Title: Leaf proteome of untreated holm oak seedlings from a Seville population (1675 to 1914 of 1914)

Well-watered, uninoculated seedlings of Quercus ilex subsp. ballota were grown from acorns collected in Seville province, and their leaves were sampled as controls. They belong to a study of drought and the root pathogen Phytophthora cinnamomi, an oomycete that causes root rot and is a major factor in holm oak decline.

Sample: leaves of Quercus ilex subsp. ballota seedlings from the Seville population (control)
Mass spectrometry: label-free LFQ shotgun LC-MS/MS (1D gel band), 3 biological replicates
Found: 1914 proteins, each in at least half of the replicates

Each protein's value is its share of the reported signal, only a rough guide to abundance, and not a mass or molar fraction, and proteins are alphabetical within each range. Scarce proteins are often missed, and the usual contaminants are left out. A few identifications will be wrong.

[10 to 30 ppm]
qilexprot_19628 (qilexprot_19628ATJ10Chaperone); qilexprot_21151 (qilexprot_21151Os02g0194200Zinc); qilexprot_25980 (qilexprot_25980PPOX2Pyridoxine/pyridoxam); qilexprot_26164 (qilexprot_26164SKIPSNW/SKI-interacting); qilexprot_26384 (qilexprot_26384Psb4Proteasome); qilexprot_26894 (qilexprot_26894cnd41Aspartic); qilexprot_26999 (qilexprot_26999plpCalcium-binding); qilexprot_27509 (qilexprot_27509UBQ1Heat); qilexprot_33628 (qilexprot_33628BnaC08g11850DBnaC08g11850); qilexprot_35240 (qilexprot_35240eh1Epoxide).
qilexprot_43607 (qilexprot_43607UBQ1Heat); qilexprot_48893 (qilexprot_48893ndhJNAD(P)H-quinone); qilexprot_49595 (qilexprot_49595nudCNuclear); qilexprot_53860 (qilexprot_53860spl1Putative); qilexprot_58711 (qilexprot_58711BnaA10g01620DBnaA10g01620); qilexprot_58996 (qilexprot_58996Os01g0237100Phosphoglycer); qilexprot_63956 (qilexprot_63956rmdPutative); qilexprot_691 (qilexprot_691LCAT1Lecithin-cholesterol); qilexprot_7603 (qilexprot_7603At2g30880Pleckstriny).

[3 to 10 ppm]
qilexprot_10072 (qilexprot_10072ilvHAcetolactate); qilexprot_10293 (qilexprot_10293lon2Lon); qilexprot_10382 (qilexprot_10382SRC1Protein); qilexprot_10613 (qilexprot_10613PTI1Pto-interacting); qilexprot_10646 (qilexprot_10646glysoja_01309433); qilexprot_10795 (qilexprot_10795ansAnthocyanidin); qilexprot_1191 (qilexprot_1191PNSB4Photosynthetic); qilexprot_12738 (qilexprot_12738RPN8A26S); qilexprot_12961 (qilexprot_12961PRS4Ribose-phosphate); qilexprot_13141 (qilexprot_13141EIF4A1Eukaryotic); qilexprot_13971 (qilexprot_13971YTP13YTH); qilexprot_13997 (qilexprot_13997PDF1APeptide); qilexprot_14018 (qilexprot_14018sbt1Subtilisin-like); qilexprot_14346 (qilexprot_14346dfrDihydroflavonol); qilexprot_14911 (qilexprot_14911At2g17340Uncharacterized).
qilexprot_1493 (qilexprot_1493ptr3Ubiquitin-activating); qilexprot_15726 (qilexprot_15726lysRSLysyl-tRNA); qilexprot_16064 (qilexprot_16064BnaA07g16370DBnaA07g16370); qilexprot_16137 (qilexprot_16137At5g5795026S); qilexprot_1682 (qilexprot_1682Sb09g024670Putative); qilexprot_16982 (qilexprot_16982GFA2Chaperone); qilexprot_17121 (qilexprot_17121CCT5T-complex); qilexprot_17535 (qilexprot_17535CXE15Probable); qilexprot_18249 (qilexprot_18249F5J6Phosphoglycerate); qilexprot_1831 (qilexprot_1831YCF37At2g23670/F26B6.32GO:); qilexprot_18762 (qilexprot_18762ELCProtein); qilexprot_19316 (qilexprot_19316SBE3Starch); qilexprot_19436 (qilexprot_19436OVA5Lysine--tRNA); qilexprot_19911 (qilexprot_19911cysACystathionine); qilexprot_20536 (qilexprot_20536NUP62Nuclear).
qilexprot_20981 (qilexprot_20981karsLysine--tRNA); qilexprot_20988 (qilexprot_20988ATHPThioredoxin); qilexprot_21217 (qilexprot_21217cadCinnamyl); qilexprot_22355 (qilexprot_22355RPL18B60S); qilexprot_23022 (qilexprot_23022ANN1Annexin); qilexprot_23342 (qilexprot_23342tsuRNA-binding); qilexprot_23450 (qilexprot_23450GRF914-3-3-like); qilexprot_23722 (qilexprot_23722frk1Fructokinase2.7.1.4); qilexprot_24202 (qilexprot_24202gsGlutathione); qilexprot_25298 (qilexprot_25298CBP60BCalmodulin-binding); qilexprot_25356 (qilexprot_25356DGK5Diacylglycerol); qilexprot_25977 (qilexprot_25977BnaA05g17170DBnaA05g17170); qilexprot_26250 (qilexprot_26250CNX1Molybdopterin); qilexprot_26529 (qilexprot_26529dvr1Divinyl); qilexprot_27832 (qilexprot_27832At1g78915Tetratricopeptid).
qilexprot_27919 (qilexprot_27919AGPAlpha); qilexprot_28051 (qilexprot_28051IBI1Aspartyl-tRNA); qilexprot_28171 (qilexprot_28171hemHPhosphoribosylaminoim); qilexprot_28683 (qilexprot_28683NLP3Nitrilase/cyanide); qilexprot_29242 (qilexprot_29242QPTNicotinate-nucleotide); qilexprot_29296 (qilexprot_29296RPN1326S); qilexprot_29380 (qilexprot_29380ouBPNuclear); qilexprot_29467 (qilexprot_29467RPS1240S); qilexprot_29521 (qilexprot_29521ndhNNAD(P)H-quinone); qilexprot_29781 (qilexprot_29781CPN1010); qilexprot_3074 (qilexprot_3074gdiGDP); qilexprot_30851 (qilexprot_30851BnaA03g42880DBnaA03g42880); qilexprot_31006 (qilexprot_31006At3g57990Putative); qilexprot_32103 (qilexprot_32103RPS18A40S); qilexprot_32355 (qilexprot_32355MAP1BMethionine).
qilexprot_32774 (qilexprot_32774MUM4Putative); qilexprot_3316 (qilexprot_3316ogd1E1); qilexprot_33371 (qilexprot_33371DHRS12Dehydrogenase/reduc); qilexprot_33530 (qilexprot_33530At2g45640Histone); qilexprot_33588 (qilexprot_33588GNS1Glucan); qilexprot_34694 (qilexprot_34694PVA42Vesicle-associated); qilexprot_34711 (qilexprot_34711mhpCHydrolase); qilexprot_35272 (qilexprot_35272si606045f03DUF1680); qilexprot_35300 (qilexprot_35300NUP58Nuclear); qilexprot_35332 (qilexprot_35332SG1protein); qilexprot_35421 (qilexprot_35421Tpp2Tripeptidyl-peptidase); qilexprot_35606 (qilexprot_35606udkCUridine-cytidine); qilexprot_35611 (qilexprot_35611hsp40DNAJ); qilexprot_36271 (qilexprot_36271TGD2Protein); qilexprot_36494 (qilexprot_36494IARIAA-amino).
qilexprot_36562 (qilexprot_36562ggpsGeranylgeranyl); qilexprot_36617 (qilexprot_36617At4g16580Probable); qilexprot_3687 (qilexprot_3687BnaC06g03720DBnaC06g03720D); qilexprot_3732 (qilexprot_3732SNX1Sorting); qilexprot_37774 (qilexprot_37774met9Methylenetetrahydrofo); qilexprot_38441 (qilexprot_38441At4g01883Glycogen); qilexprot_38541 (qilexprot_38541RNPHnRNPGO:2000070); qilexprot_3859 (qilexprot_3859ASHydroquinone); qilexprot_38731 (qilexprot_38731RPS10A40S); qilexprot_39091 (qilexprot_39091pmtSpermidine); qilexprot_40121 (qilexprot_40121UBP7Ubiquitin); qilexprot_4115 (qilexprot_4115paa1Serine/threonine-prote); qilexprot_41963 (qilexprot_41963zwfGlucose-6-phosphate); qilexprot_42057 (qilexprot_42057UCH2Ubiquitin); qilexprot_42061 (qilexprot_42061P68DEAD).
qilexprot_42084 (qilexprot_42084PDC3Pyruvate); qilexprot_42315 (qilexprot_42315PDIPutative); qilexprot_42663 (qilexprot_42663trx2Thioredoxin-like); qilexprot_42726 (qilexprot_42726TH1Thiamine); qilexprot_42760 (qilexprot_42760pk3Pyruvate); qilexprot_43451 (qilexprot_43451PCO3Plant); qilexprot_43650 (qilexprot_43650TIC32Short-chain); qilexprot_43713 (qilexprot_43713TRX2Thioredoxin); qilexprot_43721 (qilexprot_43721HLIPOne-helix); qilexprot_44021 (qilexprot_44021TCM_008865NADH-ubiquinone); qilexprot_44690 (qilexprot_44690scpl44Carboxypeptidase3.4); qilexprot_45324 (qilexprot_45324DHS2Phospho-2-dehydro-3-d); qilexprot_45568 (qilexprot_45568Sb09g001120Putative); qilexprot_45591 (qilexprot_45591MED8Mediator); qilexprot_45710 (qilexprot_45710eIF4EEukaryotic).
qilexprot_45711 (qilexprot_45711At4g16580Probable); qilexprot_45749 (qilexprot_45749BAG4BAG); qilexprot_45809 (qilexprot_45809SAMS2S-adenosylmethionine); qilexprot_46226 (qilexprot_46226Sb03g035300Putative); qilexprot_48472 (qilexprot_48472rps330S); qilexprot_48598 (qilexprot_48598PDC1Pyruvate); qilexprot_49143 (qilexprot_49143ECSPutative); qilexprot_49180 (qilexprot_49180NPL41NPL4-like); qilexprot_4927 (qilexprot_49274cl4-coumarate-CoA); qilexprot_4986 (qilexprot_4986aqp1Tonoplast); qilexprot_512 (qilexprot_512At3g07680Transmembrane); qilexprot_51307 (qilexprot_51307fkbp4Peptidyl-prolyl); qilexprot_51403 (qilexprot_51403At2g15220At2g15220/F15A23); qilexprot_51654 (qilexprot_51654ptbPolypyrimidine); qilexprot_51699 (qilexprot_51699hir4Hypersensitive).
qilexprot_51757 (qilexprot_51757PIA1Protein); qilexprot_51787 (qilexprot_51787argHASAL4.3.2.1GO:0042450); qilexprot_51825 (qilexprot_51825RHM1Trifunctional); qilexprot_52600 (qilexprot_52600pk3Pyruvate); qilexprot_53524 (qilexprot_53524MAP1CMethionine); qilexprot_5458 (qilexprot_5458Sb03g039990Putative); qilexprot_5472 (qilexprot_5472DBPRemorinGO:0007267); qilexprot_54758 (qilexprot_54758UBA1ANucleotide-binding); qilexprot_55306 (qilexprot_55306dnm1Dynamin3.6.5.5); qilexprot_55692 (qilexprot_55692tgolTransglutaminase2.3.2); qilexprot_56041 (qilexprot_56041spmsSpermine); qilexprot_56110 (qilexprot_56110Late); qilexprot_56133 (qilexprot_56133atad-3ATPase); qilexprot_56660 (qilexprot_566604CL24-coumarate); qilexprot_5794 (qilexprot_5794NIC1Isochorismatase).
qilexprot_58070 (qilexprot_58070asah2Neutral); qilexprot_58190 (qilexprot_58190SNX2BSorting); qilexprot_58806 (qilexprot_58806UPTGAlpha-1); qilexprot_58839 (qilexprot_58839trh2Thioredoxin1.8.4.10GO); qilexprot_59049 (qilexprot_59049At4g09520Cofactor-indepen); qilexprot_59119 (qilexprot_59119At2g40960Expressed); qilexprot_6131 (qilexprot_6131PP2CProtein); qilexprot_61321 (qilexprot_61321cs1Cysteine); qilexprot_61680 (qilexprot_61680fadB3-hydroxybutyryl-CoA); qilexprot_61838 (qilexprot_61838ldhL-lactate); qilexprot_62144 (qilexprot_62144BnaC07g10280DBnaC07g10280); qilexprot_62737 (qilexprot_62737LSM6BSm-like); qilexprot_62811 (qilexprot_62811aroA3-phosphoshikimate); qilexprot_62831 (qilexprot_62831BnaA04g17760DBnaA04g17760); qilexprot_63755 (qilexprot_63755At4g10110At4g101002.4.1.-).
qilexprot_64280 (qilexprot_64280TOC64Translocon); qilexprot_64616 (qilexprot_64616ureUrease3.5.1.5GO:000680); qilexprot_64865 (qilexprot_64865DR04Regulator); qilexprot_64933 (qilexprot_64933At4g31200At4g31200GO:0006); qilexprot_65060 (qilexprot_65060OVA1Methionine--tRNA); qilexprot_65280 (qilexprot_65280At5g18550Zinc); qilexprot_6581 (qilexprot_6581At5g42220AT5g42220/K5J14_2); qilexprot_66632 (qilexprot_66632SAN1ASenescence-associate); qilexprot_67294 (qilexprot_67294GWDAlpha-glucan); qilexprot_67480 (qilexprot_67480At5g55860WEB); qilexprot_6751 (qilexprot_6751APG1Glucose-6-phosphate); qilexprot_6777 (qilexprot_6777BnaC06g08120DBnaC06g08120D); qilexprot_68217 (qilexprot_68217RING1E3); qilexprot_68256 (qilexprot_68256DAATD-amino-acid); qilexprot_69789 (qilexprot_69789At5g48370At5g483703.1.2.-).
qilexprot_70189 (qilexprot_70189ZFP130Transcription); qilexprot_70356 (qilexprot_70356SS2Granule-bound); qilexprot_70616 (qilexprot_70616BnaC03g49780DBnaC03g49780); qilexprot_70794 (qilexprot_70794PMD2Peroxisomal); qilexprot_70881 (qilexprot_70881AGO4Eukaryotic); qilexprot_71009 (qilexprot_71009UFGTAnthocyanidin); qilexprot_71293 (qilexprot_71293pco068830(713)Putative); qilexprot_71752 (qilexprot_71752At5g13980Probable); qilexprot_71964 (qilexprot_71964RPS4D40S); qilexprot_72048 (qilexprot_72048Myg1Metal-dependent); qilexprot_72577 (qilexprot_72577UGE1Bifunctional); qilexprot_72896 (qilexprot_72896vps4aVacuolar); qilexprot_73845 (qilexprot_73845DCP5Protein); qilexprot_73949 (qilexprot_73949gmppAMannose-1-phosphate); qilexprot_74316 (qilexprot_74316YOD1Ubiquitin).
qilexprot_7434 (qilexprot_7434At1g65230Putative); qilexprot_74385 (qilexprot_74385TIM22BMitochondrial); qilexprot_74652 (qilexprot_74652BnaC06g08870DBnaC06g08870); qilexprot_74656 (qilexprot_74656RABG3ERas-related); qilexprot_74692 (qilexprot_74692PDS2Phytoene); qilexprot_74793 (qilexprot_74793At1g07080At1g07080/F10K1_); qilexprot_7492 (qilexprot_7492nbp1Polyadenylate-binding); qilexprot_74965 (qilexprot_74965SRC2Soybean); qilexprot_75044 (qilexprot_75044At4g28440Uncharacterized); qilexprot_75777 (qilexprot_75777MTO2Serine/threonine); qilexprot_76045 (qilexprot_76045ARC6Protein); qilexprot_76369 (qilexprot_76369RPL7B60S); qilexprot_77551 (qilexprot_77551EIF4E1Eukaryotic); qilexprot_77683 (qilexprot_77683WSI76Hexosyltransferase2.); qilexprot_77702 (qilexprot_77702darsAspartyl-tRNA).
qilexprot_77738 (qilexprot_77738BnaC06g14260DBnaC06g14260); qilexprot_77807 (qilexprot_77807GSPT1Eukaryotic); qilexprot_77848 (qilexprot_77848At3g15690Putative); qilexprot_78302 (qilexprot_78302PTAC18Plastid); qilexprot_78599 (qilexprot_78599At1g26090Uncharacterized); qilexprot_791 (qilexprot_791RRP45BExosome); qilexprot_79353 (qilexprot_79353orf228BnaC03g24580D); qilexprot_8397 (qilexprot_8397NTF2Nuclear); qilexprot_9414 (qilexprot_9414cysESerine); qilexprot_968 (qilexprot_968glsFFerredoxin-dependent).

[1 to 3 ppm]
qilexprot_21755 (qilexprot_21755cct1T-complex); qilexprot_25360 (qilexprot_25360At5g16810Protein); qilexprot_28147 (qilexprot_28147pcr1Protochlorophyllide); qilexprot_37185 (qilexprot_37185dxr1-deoxy-D-xylulose); qilexprot_39204 (qilexprot_39204Sb06g015405Putative); qilexprot_39454 (qilexprot_39454sum2G2/M); qilexprot_4228 (qilexprot_4228BnaC07g50480DHydroxyprolin); qilexprot_48156 (qilexprot_48156At5g24460NUDIX); qilexprot_51859 (qilexprot_51859PGSC0003DMG400025609RNA); qilexprot_520 (qilexprot_520F11M15.2At1g51160GO:0006810); qilexprot_62406 (qilexprot_62406p69RF1-aminocyclopropane-); qilexprot_64568 (qilexprot_64568HMA9ALG2-interacting).
qilexprot_68083 (qilexprot_68083yidCALBINO3-like); qilexprot_77545 (qilexprot_77545NUDT23Nudix).

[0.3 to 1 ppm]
qilexprot_33866 (qilexprot_33866m24Metallopeptidase); qilexprot_69492 (qilexprot_69492PGSC0003DMG400011836Glyco).